## CD630_27780 (Glycosyl transferase), Clostridioides difficile

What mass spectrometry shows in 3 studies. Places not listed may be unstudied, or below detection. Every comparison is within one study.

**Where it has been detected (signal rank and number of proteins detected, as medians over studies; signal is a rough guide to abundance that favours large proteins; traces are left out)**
• cultured cells (Clostridioides difficile with Agathobacter rectalis)  rank 530 of 1700 (1 study)
• cultured cells  rank 790 of 1700 (2 studies, 760 to 820)

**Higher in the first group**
• Clostridioides difficile 630 grown anaerobically in mGAM medium | co-culture with Agathobacter rectalis vs mono-culture | 1.6x (n=4)
• spores of Clostridioides difficile 630 vs vegetative cells of Clostridioides difficile 630 grown in culture | spores vs vegetative cells | 1.8x (n=3)